## Protein abundance in Streptococcus pneumoniae strain 180-2 grown in serum (rows 1–304 of 912)

This pneumococcal clinical strain was sampled for a resource on sepsis pathogens. It was put into serum at a relatively high starting density and grown for two hours at 37 °C to mimic conditions in blood. Whole-cell proteins were measured by data-independent (SWATH) mass spectrometry.

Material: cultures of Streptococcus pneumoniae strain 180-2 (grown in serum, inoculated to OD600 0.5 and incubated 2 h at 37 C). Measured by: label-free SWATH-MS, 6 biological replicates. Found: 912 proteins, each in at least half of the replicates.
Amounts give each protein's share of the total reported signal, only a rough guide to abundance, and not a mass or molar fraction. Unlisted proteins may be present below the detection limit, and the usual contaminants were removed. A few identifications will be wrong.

| rank | gene or accession | description | amount (%) |
| --- | --- | --- | --- |
| 1 | spxB | Pyruvate oxidase | 3.5 |
| 2 | WP_000260666.1 | type I glyceraldehyde-3-phosphate dehydrogenase | 3.4 |
| 3 | WP_000120709.1 | L-lactate oxidase | 3.3 |
| 4 | WP_000395918.1 | type 1 glycerol-3-phosphate oxidase | 2.2 |
| 5 | rpsA | Small ribosomal subunit protein bS1 | 1.2 |
| 6 | WP_000684066.1 | nucleotide sugar dehydrogenase | 1.1 |
| 7 | WP_000064115.1 | Asp23/Gls24 family envelope stress response protein | 1.1 |
| 8 | WP_001040724.1 | elongation factor Tu | 1 |
| 9 | WP_000021978.1 | PTS mannose transporter subunit IIAB | 0.98 |
| 10 | WP_000034662.1 | molecular chaperone DnaK | 0.97 |
| 11 | WP_000672121.1 | carbohydrate ABC transporter substrate-binding protein | 0.96 |
| 12 | WP_000013542.1 | 50S ribosomal protein L5 | 0.95 |
| 13 | WP_000092756.1 | 30S ribosomal protein S4 | 0.94 |
| 14 | malX | Maltooligosaccharide ABC transporter solute-binding lipoprotein | 0.92 |
| 15 | WP_000094616.1 | arginine deiminase | 0.91 |
| 16 | WP_000529936.1 | 30S ribosomal protein S3 | 0.9 |
| 17 | WP_001229114.1 | tagatose-bisphosphate aldolase | 0.89 |
| 18 | WP_000268466.1 | 30S ribosomal protein S2 | 0.87 |
| 19 | WP_000167765.1 | acetate kinase | 0.86 |
| 20 | WP_000039617.1 | NAD(P)H-dependent oxidoreductase | 0.85 |
| 21 | WP_127821570.1 | PFL family protein | 0.84 |
| 22 | WP_000512911.1 | 50S ribosomal protein L2 | 0.84 |
| 23 | WP_001096743.1 | phosphoglycerate kinase | 0.82 |
| 24 | WP_000185363.1 | ornithine carbamoyltransferase | 0.81 |
| 25 | WP_001029580.1 | thioredoxin | 0.78 |
| 26 | WP_000076776.1 | glycerol kinase | 0.77 |
| 27 | WP_001196960.1 | 50S ribosomal protein L7/L12 | 0.76 |
| 28 | WP_000031573.1 | chaperonin GroEL | 0.72 |
| 29 | WP_014632427.1 | LPXTG-anchored neuraminidase NanA | 0.68 |
| 30 | WP_000033102.1 | phosphopentomutase | 0.67 |
| 31 | WP_000116468.1 | trigger factor | 0.66 |
| 32 | WP_000156967.1 | PTS system mannose/fructose/N-acetylgalactosamine-transporter subunit IIB | 0.64 |
| 33 | WP_000144278.1 | cell division protein FtsZ | 0.62 |
| 34 | WP_000090344.1 | elongation factor G | 0.59 |
| 35 | WP_001030357.1 | phage major capsid protein | 0.54 |
| 36 | WP_001019003.1 | fructose-bisphosphate aldolase | 0.52 |
| 37 | WP_000022813.1 | phosphopyruvate hydratase | 0.51 |
| 38 | WP_000075973.1 | 30S ribosomal protein S9 | 0.51 |
| 39 | WP_000018259.1 | glucose-6-phosphate isomerase | 0.51 |
| 40 | WP_000013420.1 | carbamate kinase | 0.5 |
| 41 | SP_0092 | Carbohydrate ABC transporter substrate-binding protein | 0.49 |
| 42 | WP_000202230.1 | UTP--glucose-1-phosphate uridylyltransferase GalU | 0.47 |
| 43 | WP_000109957.1 | CsbD family protein | 0.47 |
| 44 | WP_000958941.1 | FAD-containing oxidoreductase | 0.47 |
| 45 | WP_000158781.1 | NADP-dependent phosphogluconate dehydrogenase | 0.46 |
| 46 | WP_000996639.1 | F0F1 ATP synthase subunit alpha | 0.45 |
| 47 | WP_000434650.1 | thioredoxin | 0.45 |
| 48 | WP_001042809.1 | pyruvate kinase | 0.44 |
| 49 | nox | NADH oxidase | 0.44 |
| 50 | WP_000087896.1 | triose-phosphate isomerase | 0.44 |
| 51 | WP_000415109.1 | NAD(P)H-dependent glycerol-3-phosphate dehydrogenase | 0.43 |
| 52 | WP_000742234.1 | peptide ABC transporter substrate-binding protein | 0.43 |
| 53 | rplD | Large ribosomal subunit protein uL4 | 0.43 |
| 54 | WP_001812858.1 | DNA-directed RNA polymerase subunit beta' | 0.43 |
| 55 | WP_000240129.1 | phosphoglycerate mutase | 0.42 |
| 56 | WP_001050436.1 | adenylate kinase | 0.41 |
| 57 | WP_000204733.1 | L-lactate dehydrogenase | 0.4 |
| 58 | upp | Uracil phosphoribosyltransferase | 0.4 |
| 59 | WP_000649468.1 | alcohol dehydrogenase | 0.39 |
| 60 | rplF | Large ribosomal subunit protein uL6 | 0.38 |
| 61 | WP_001149115.1 | aminopeptidase N | 0.37 |
| 62 | WP_000094354.1 | F0F1 ATP synthase subunit beta | 0.37 |
| 63 | WP_001044624.1 | 50S ribosomal protein L13 | 0.37 |
| 64 | WP_000874201.1 | 30S ribosomal protein S5 | 0.36 |
| 65 | WP_001291642.1 | endolytic transglycosylase MltG | 0.36 |
| 66 | WP_000515233.1 | DUF4982 domain-containing protein | 0.36 |
| 67 | WP_000679922.1 | YSIRK-type signal peptide-containing protein | 0.36 |
| 68 | WP_000073423.1 | IMP dehydrogenase | 0.35 |
| 69 | WP_000710764.1 | type B 50S ribosomal protein L31 | 0.34 |
| 70 | WP_000199274.1 | endopeptidase | 0.34 |
| 71 | ply | Pneumolysin | 0.33 |
| 72 | WP_000451584.1 | phosphate acetyltransferase | 0.33 |
| 73 | WP_000136861.1 | PTS mannose/fructose/sorbose transporter family subunit IID | 0.33 |
| 74 | WP_000808063.1 | elongation factor Ts | 0.33 |
| 75 | WP_000067855.1 | transketolase | 0.32 |
| 76 | WP_000744554.1 | ATP-dependent metallopeptidase FtsH/Yme1/Tma family protein | 0.31 |
| 77 | WP_000036661.1 | DAK2 domain-containing protein | 0.31 |
| 78 | WP_000229961.1 | sn-glycerol-3-phosphate ABC transporter ATP-binding protein UgpC | 0.3 |
| 79 | WP_000245505.1 | 30S ribosomal protein S8 | 0.3 |
| 80 | WP_000138135.1 | phosphoenolpyruvate--protein phosphotransferase | 0.3 |
| 81 | WP_000727935.1 | foldase PrsA | 0.29 |
| 82 | WP_001068669.1 | 50S ribosomal protein L19 | 0.29 |
| 83 | WP_001274087.1 | preprotein translocase subunit SecA | 0.28 |
| 84 | WP_000024409.1 | ribosome recycling factor | 0.28 |
| 85 | WP_000260636.1 | formate C-acetyltransferase | 0.28 |
| 86 | rpoB | DNA-directed RNA polymerase subunit beta | 0.28 |
| 87 | WP_000036043.1 | manganese-dependent inorganic pyrophosphatase | 0.27 |
| 88 | WP_000087873.1 | 30S ribosomal protein S7 | 0.27 |
| 89 | WP_000772918.1 | 50S ribosomal protein L29 | 0.27 |
| 90 | WP_001162947.1 | dihydrolipoyl dehydrogenase | 0.27 |
| 91 | WP_000560279.1 | dipeptidase PepV | 0.27 |
| 92 | WP_000199536.1 | NADP-specific glutamate dehydrogenase | 0.27 |
| 93 | WP_000521423.1 | phosphoglucosamine mutase | 0.26 |
| 94 | WP_001085809.1 | 50S ribosomal protein L11 | 0.26 |
| 95 | WP_000774063.1 | beta-ketoacyl-[acyl-carrier-protein] synthase II | 0.26 |
| 96 | WP_000857426.1 | enoyl-[acyl-carrier-protein] reductase FabK | 0.26 |
| 97 | WP_000990608.1 | catabolite control protein A | 0.26 |
| 98 | WP_001036128.1 | BMP family ABC transporter substrate-binding protein | 0.26 |
| 99 | WP_000533766.1 | 30S ribosomal protein S19 | 0.25 |
| 100 | WP_000790743.1 | iron-siderophore ABC transporter substrate-binding protein | 0.23 |
| 101 | WP_000065723.1 | glutamine-hydrolyzing GMP synthase | 0.23 |
| 102 | WP_000787276.1 | glucose-1-phosphate adenylyltransferase | 0.23 |
| 103 | WP_001135651.1 | N-acetylmannosamine-6-phosphate 2-epimerase | 0.22 |
| 104 | WP_000031078.1 | glutamate--tRNA ligase | 0.22 |
| 105 | WP_000960946.1 | 50S ribosomal protein L16 | 0.22 |
| 106 | WP_000191279.1 | hypothetical protein | 0.21 |
| 107 | WP_000747993.1 | aspartate--ammonia ligase | 0.21 |
| 108 | WP_000820852.1 | ATP-dependent 6-phosphofructokinase | 0.21 |
| 109 | WP_000039210.1 | translation initiation factor IF-2 | 0.21 |
| 110 | WP_000523249.1 | class 1b ribonucleoside-diphosphate reductase subunit alpha | 0.21 |
| 111 | WP_000143445.1 | purine-nucleoside phosphorylase | 0.2 |
| 112 | WP_001126438.1 | carbamoyl-phosphate synthase large subunit | 0.2 |
| 113 | WP_001134457.1 | N-acetylglucosamine-6-phosphate deacetylase | 0.19 |
| 114 | WP_000599107.1 | ribosome-associated translation inhibitor RaiA | 0.19 |
| 115 | WP_000164111.1 | translational GTPase TypA | 0.19 |
| 116 | WP_000110904.1 | Fe-S cluster assembly ATPase SufC | 0.19 |
| 117 | WP_001151785.1 | 30S ribosomal protein S6 | 0.19 |
| 118 | WP_001287278.1 | 50S ribosomal protein L10 | 0.19 |
| 119 | WP_000568988.1 | DNA-directed RNA polymerase subunit alpha | 0.19 |
| 120 | WP_000797065.1 | Fe-S cluster assembly protein SufB | 0.18 |
| 121 | WP_000199380.1 | NADP-dependent glyceraldehyde-3-phosphate dehydrogenase | 0.18 |
| 122 | WP_000076479.1 | CoA-binding protein | 0.18 |
| 123 | WP_000575210.1 | ABC transporter ATP-binding protein | 0.18 |
| 124 | WP_000010163.1 | ribose-phosphate diphosphokinase | 0.18 |
| 125 | WP_001207697.1 | ribosome biogenesis GTPase Der | 0.18 |
| 126 | WP_001035318.1 | hypothetical protein | 0.17 |
| 127 | WP_001291365.1 | methionine--tRNA ligase | 0.17 |
| 128 | WP_001085463.1 | recombinase RecA | 0.17 |
| 129 | WP_001281507.1 | N-acetylneuraminate lyase | 0.17 |
| 130 | WP_000029272.1 | galactose-6-phosphate isomerase subunit LacA | 0.17 |
| 131 | WP_000814075.1 | proline--tRNA ligase | 0.17 |
| 132 | WP_000748889.1 | peptide ABC transporter substrate-binding protein | 0.17 |
| 133 | WP_000064831.1 | septation ring formation regulator EzrA | 0.17 |
| 134 | pyrDA | Probable dihydroorotate dehydrogenase A (fumarate) | 0.17 |
| 135 | WP_000963953.1 | SPFH domain-containing protein | 0.16 |
| 136 | WP_000272311.1 | thioredoxin-disulfide reductase | 0.16 |
| 137 | gatA | Glutamyl-tRNA(Gln) amidotransferase subunit A | 0.16 |
| 138 | WP_000687073.1 | glucose-1-phosphate adenylyltransferase subunit GlgD | 0.16 |
| 139 | WP_079115387.1 | YSIRK-type signal peptide-containing protein | 0.16 |
| 140 | lacB | Galactose-6-phosphate isomerase subunit LacB | 0.16 |
| 141 | WP_000763055.1 | 3-oxoacyl-[acyl-carrier-protein] reductase | 0.16 |
| 142 | glyA | Serine hydroxymethyltransferase | 0.15 |
| 143 | WP_000610745.1 | adenylosuccinate lyase | 0.15 |
| 144 | WP_000992861.1 | DNA helicase PcrA | 0.15 |
| 145 | WP_000869674.1 | aspartate kinase | 0.15 |
| 146 | WP_001055347.1 | 50S ribosomal protein L23 | 0.15 |
| 147 | mnmG | tRNA uridine 5-carboxymethylaminomethyl modification enzyme MnmG | 0.15 |
| 148 | WP_000222056.1 | peptidase T | 0.15 |
| 149 | WP_000443573.1 | DUF1797 family protein | 0.14 |
| 150 | WP_000852241.1 | hypothetical protein | 0.14 |
| 151 | WP_000205044.1 | adenylosuccinate synthase | 0.14 |
| 152 | WP_001218707.1 | redox-regulated ATPase YchF | 0.14 |
| 153 | WP_000546886.1 | tyrosine--tRNA ligase | 0.14 |
| 154 | WP_000763967.1 | bifunctional acetaldehyde-CoA/alcohol dehydrogenase | 0.14 |
| 155 | WP_127821577.1 | alanine--tRNA ligase | 0.14 |
| 156 | WP_000670162.1 | nitroreductase family protein | 0.14 |
| 157 | WP_001118981.1 | polyribonucleotide nucleotidyltransferase | 0.14 |
| 158 | WP_000109223.1 | phosphate ABC transporter ATP-binding protein | 0.14 |
| 159 | WP_000160197.1 | 50S ribosomal protein L3 | 0.13 |
| 160 | WP_000090781.1 | 30S ribosomal protein S13 | 0.13 |
| 161 | WP_001018251.1 | 30S ribosomal protein S15 | 0.13 |
| 162 | WP_000568640.1 | elongation factor P | 0.13 |
| 163 | WP_001092701.1 | arginine--tRNA ligase | 0.13 |
| 164 | WP_000121710.1 | phospho-sugar mutase | 0.13 |
| 165 | WP_000974746.1 | superoxide dismutase | 0.13 |
| 166 | WP_000903553.1 | SIS domain-containing protein | 0.13 |
| 167 | WP_001156820.1 | alpha-glucosidase | 0.13 |
| 168 | WP_000196416.1 | Fe-S cluster assembly protein SufD | 0.13 |
| 169 | WP_000775892.1 | histidine--tRNA ligase | 0.13 |
| 170 | WP_000179682.1 | type I DNA topoisomerase | 0.13 |
| 171 | WP_000858267.1 | siderophore ABC transporter substrate-binding protein | 0.13 |
| 172 | WP_000243947.1 | aminopeptidase | 0.13 |
| 173 | WP_001284639.1 | HU family DNA-binding protein | 0.12 |
| 174 | WP_000124836.1 | 50S ribosomal protein L20 | 0.12 |
| 175 | WP_000169249.1 | 6-phospho-beta-galactosidase | 0.12 |
| 176 | WP_001085675.1 | 50S ribosomal protein L1 | 0.12 |
| 177 | lacC | Tagatose-6-phosphate kinase | 0.12 |
| 178 | WP_001272961.1 | peptide deformylase | 0.12 |
| 179 | WP_000058181.1 | phosphoenolpyruvate carboxylase | 0.12 |
| 180 | WP_001232780.1 | LPXTG-anchored pullulanase SpuA | 0.12 |
| 181 | WP_000837356.1 | transporter substrate-binding domain-containing protein | 0.12 |
| 182 | WP_000376736.1 | transcription termination/antitermination protein NusG | 0.12 |
| 183 | WP_001109679.1 | ATP-dependent Clp protease ATP-binding subunit | 0.12 |
| 184 | WP_000201898.1 | RNA polymerase sigma factor RpoD | 0.12 |
| 185 | WP_000078572.1 | ROK family glucokinase | 0.12 |
| 186 | WP_000666469.1 | pyridoxal phosphate-dependent aminotransferase | 0.12 |
| 187 | WP_000991635.1 | aminopeptidase C | 0.11 |
| 188 | WP_000011760.1 | leucine--tRNA ligase | 0.11 |
| 189 | WP_000405240.1 | N-acetylmuramoyl-L-alanine amidase family protein | 0.11 |
| 190 | WP_001283896.1 | TrkA family potassium uptake protein | 0.11 |
| 191 | WP_000127465.1 | 2,3,4,5-tetrahydropyridine-2,6-dicarboxylate N-acetyltransferase | 0.11 |
| 192 | WP_000146947.1 | phosphocarrier protein HPr | 0.11 |
| 193 | WP_000164753.1 | glycine--tRNA ligase subunit beta | 0.11 |
| 194 | WP_000167622.1 | [acyl-carrier-protein] S-malonyltransferase | 0.11 |
| 195 | WP_000361178.1 | phosphoribosylformylglycinamidine synthase | 0.11 |
| 196 | WP_000671115.1 | DEAD/DEAH box helicase | 0.11 |
| 197 | WP_001099678.1 | aldo/keto reductase | 0.11 |
| 198 | WP_001002359.1 | hypothetical protein | 0.11 |
| 199 | WP_000752696.1 | dihydrolipoamide acetyltransferase | 0.11 |
| 200 | WP_001130040.1 | hypothetical protein | 0.11 |
| 201 | WP_000064408.1 | bifunctional UDP-N-acetylglucosamine diphosphorylase/glucosamine-1-phosphate N-acetyltransferase GlmU | 0.11 |
| 202 | WP_000411215.1 | choline kinase | 0.11 |
| 203 | WP_000932635.1 | hypothetical protein | 0.11 |
| 204 | WP_000686972.1 | Sapep family Mn(2+)-dependent dipeptidase | 0.1 |
| 205 | WP_000884256.1 | serine--tRNA ligase | 0.1 |
| 206 | WP_000032227.1 | valine--tRNA ligase | 0.1 |
| 207 | WP_001008680.1 | Asp-tRNA(Asn)/Glu-tRNA(Gln) amidotransferase subunit GatB | 0.1 |
| 208 | WP_001049323.1 | adenine phosphoribosyltransferase | 0.1 |
| 209 | WP_000046995.1 | galactokinase | 0.1 |
| 210 | WP_000724951.1 | amino acid ABC transporter substrate-binding protein | 0.1 |
| 211 | WP_001025710.1 | LysR family transcriptional regulator | 0.1 |
| 212 | WP_000283157.1 | nicotinate phosphoribosyltransferase | 0.1 |
| 213 | WP_000025387.1 | ABC-F family ATP-binding cassette domain-containing protein | 0.1 |
| 214 | WP_000167082.1 | bifunctional phosphoribosylaminoimidazolecarboxamide formyltransferase/IMP cyclohydrolase | 0.1 |
| 215 | WP_000818137.1 | 50S ribosomal protein L22 | 0.1 |
| 216 | WP_000697294.1 | glycogen synthase GlgA | 0.1 |
| 217 | WP_000488675.1 | acetyl-CoA carboxylase biotin carboxylase subunit | 0.1 |
| 218 | WP_001040010.1 | PBP1A family penicillin-binding protein | 0.1 |
| 219 | WP_000218054.1 | ketol-acid reductoisomerase | 0.1 |
| 220 | WP_000061641.1 |  | 0.1 |
| 221 | WP_000917600.1 | DeoR/GlpR transcriptional regulator | 0.1 |
| 222 | WP_000040911.1 | aminopeptidase P family protein | 0.099 |
| 223 | WP_000351847.1 | nucleoside-diphosphate kinase | 0.098 |
| 224 | WP_000216376.1 | homoserine dehydrogenase | 0.098 |
| 225 | WP_000339028.1 | bifunctional Cof-type HAD-IIB family hydrolase/peptidylprolyl isomerase | 0.097 |
| 226 | WP_000209199.1 | glutamyl aminopeptidase | 0.097 |
| 227 | WP_000882516.1 | ATP-dependent Clp protease ATP-binding subunit | 0.096 |
| 228 | WP_000102460.1 | lysine--tRNA ligase | 0.096 |
| 229 | WP_000088774.1 | saccharopine dehydrogenase family protein | 0.095 |
| 230 | WP_000950158.1 | glycogen/starch/alpha-glucan family phosphorylase | 0.095 |
| 231 | WP_127821573.1 | type I glutamate--ammonia ligase | 0.095 |
| 232 | WP_000334270.1 | glutamine--fructose-6-phosphate transaminase (isomerizing) | 0.095 |
| 233 | WP_127821572.1 | alcohol dehydrogenase AdhP | 0.094 |
| 234 | WP_001156527.1 | UDP-glucose 4-epimerase GalE | 0.094 |
| 235 | WP_000290417.1 | 50S ribosomal protein L32 | 0.094 |
| 236 | pbpX | Penicillin-binding protein 2X | 0.093 |
| 237 | WP_000916509.1 | 50S ribosomal protein L27 | 0.092 |
| 238 | WP_000830875.1 | aspartate--tRNA ligase | 0.092 |
| 239 | WP_000958770.1 | ATP-binding cassette domain-containing protein | 0.092 |
| 240 | WP_001047216.1 | elongation factor 4 | 0.091 |
| 241 | WP_000003929.1 | methionine adenosyltransferase | 0.091 |
| 242 | WP_001212037.1 | Xaa-Pro dipeptidyl-peptidase | 0.091 |
| 243 | WP_000863637.1 | signal recognition particle protein | 0.091 |
| 244 | WP_000054201.1 | ABC transporter ATP-binding protein | 0.09 |
| 245 | WP_000590563.1 | PTS sugar transporter subunit IIB | 0.09 |
| 246 | WP_001843973.1 | 50S ribosomal protein L30 | 0.09 |
| 247 | WP_000083731.1 | methylenetetrahydrofolate--tRNA-(uracil(54)-C(5))-methyltransferase (FADH(2)-oxidizing) TrmFO | 0.089 |
| 248 | WP_000128641.1 | phosphate ABC transporter ATP-binding protein | 0.089 |
| 249 | WP_000691719.1 | enolase | 0.089 |
| 250 | WP_000366345.1 | pyridoxal phosphate-dependent aminotransferase | 0.089 |
| 251 | mnmA | tRNA-specific 2-thiouridylase MnmA | 0.089 |
| 252 | WP_001808467.1 | cell division regulator GpsB | 0.088 |
| 253 | WP_127821576.1 | transporter substrate-binding domain-containing protein | 0.088 |
| 254 | WP_000631543.1 | methionyl aminopeptidase | 0.088 |
| 255 | WP_000137358.1 | dihydroxy-acid dehydratase | 0.086 |
| 256 | WP_000768079.1 | isoleucine--tRNA ligase | 0.085 |
| 257 | WP_000892185.1 | hypoxanthine phosphoribosyltransferase | 0.083 |
| 258 | WP_000159555.1 | ABC transporter ATP-binding protein | 0.083 |
| 259 | WP_000331961.1 | ribonuclease J | 0.083 |
| 260 | WP_000163693.1 | methionyl-tRNA formyltransferase | 0.082 |
| 261 | WP_000065636.1 | ribonuclease J | 0.082 |
| 262 | WP_000750037.1 | LPXTG cell wall anchor domain-containing protein | 0.082 |
| 263 | WP_000448724.1 | alpha-ketoacid dehydrogenase subunit beta | 0.08 |
| 264 | WP_001246755.1 | N-carbamoylputrescine amidase | 0.08 |
| 265 | WP_000143265.1 |  | 0.08 |
| 266 | WP_000256028.1 | thiol peroxidase | 0.079 |
| 267 | WP_001173353.1 | acetyl-CoA carboxylase carboxyltransferase subunit beta | 0.078 |
| 268 | WP_000961504.1 | phenylalanine--tRNA ligase subunit beta | 0.078 |
| 269 | WP_000090410.1 | cell division protein FtsA | 0.078 |
| 270 | WP_000051195.1 | CsbD family protein | 0.077 |
| 271 | WP_000038744.1 | glycine--tRNA ligase subunit alpha | 0.077 |
| 272 | WP_000244134.1 | oligoendopeptidase F | 0.077 |
| 273 | WP_000767472.1 | exodeoxyribonuclease III | 0.076 |
| 274 | WP_001099502.1 | 6,7-dimethyl-8-ribityllumazine synthase | 0.076 |
| 275 | WP_000221749.1 | bifunctional hydroxymethylpyrimidine kinase/phosphomethylpyrimidine kinase | 0.076 |
| 276 | WP_000134054.1 | DNA topoisomerase (ATP-hydrolyzing) subunit B | 0.075 |
| 277 | WP_001809189.1 | seryl-tRNA synthetase | 0.075 |
| 278 | WP_001808347.1 | serine protease | 0.075 |
| 279 | WP_000206761.1 | carboxymuconolactone decarboxylase family protein | 0.074 |
| 280 | fhs | Formate--tetrahydrofolate ligase | 0.074 |
| 281 | WP_001017399.1 | acetyl-CoA carboxylase carboxyl transferase subunit alpha | 0.074 |
| 282 | WP_000022264.1 | cell division ATP-binding protein FtsE | 0.073 |
| 283 | WP_001006525.1 | DNA starvation/stationary phase protection protein | 0.073 |
| 284 | WP_001222228.1 | rRNA pseudouridine synthase | 0.073 |
| 285 | WP_001035700.1 | polysaccharide biosynthesis protein | 0.073 |
| 286 | WP_000864617.1 | glucosamine-6-phosphate deaminase | 0.073 |
| 287 | WP_000406248.1 | Stp1/IreP family PP2C-type Ser/Thr phosphatase | 0.073 |
| 288 | WP_000096124.1 | glucose-6-phosphate dehydrogenase | 0.073 |
| 289 | WP_001066293.1 | molecular chaperone DnaJ | 0.072 |
| 290 | WP_000974692.1 | D-alanine--D-alanine ligase | 0.072 |
| 291 | WP_000946463.1 | phosphate signaling complex protein PhoU | 0.072 |
| 292 | WP_001038476.1 | transporter substrate-binding domain-containing protein | 0.071 |
| 293 | WP_000065963.1 | YlbF/YmcA family competence regulator | 0.071 |
| 294 | WP_001152997.1 | DNA gyrase subunit A | 0.071 |
| 295 | WP_000614540.1 | Stk1 family PASTA domain-containing Ser/Thr kinase | 0.07 |
| 296 | WP_001209594.1 | glutathione-disulfide reductase | 0.07 |
| 297 | WP_000963664.1 | DNA mismatch repair protein MutS | 0.07 |
| 298 | WP_000259263.1 | rhodanese-like domain-containing protein | 0.069 |
| 299 | WP_000451369.1 | class 1b ribonucleoside-diphosphate reductase subunit beta | 0.069 |
| 300 | WP_000747778.1 | D-alanyl-D-alanine carboxypeptidase family protein | 0.069 |
| 301 | WP_000863045.1 | UDP-N-acetylmuramoyl-L-alanine--D-glutamate ligase | 0.069 |
| 302 | WP_001077251.1 | M42 family peptidase | 0.068 |
| 303 | WP_000873993.1 | lipoate--protein ligase | 0.068 |
| 304 | WP_000182975.1 | ABC transporter permease/substrate-binding protein | 0.067 |

Pyruvate oxidase SpxB, glyceraldehyde-3-phosphate dehydrogenase, L-lactate oxidase and glycerol-3-phosphate oxidase lead the list. The arginine deiminase pathway (arginine deiminase, ornithine carbamoyltransferase, carbamate kinase) is also prominent. A phage major capsid protein ranks high, pointing to an expressed prophage in this strain.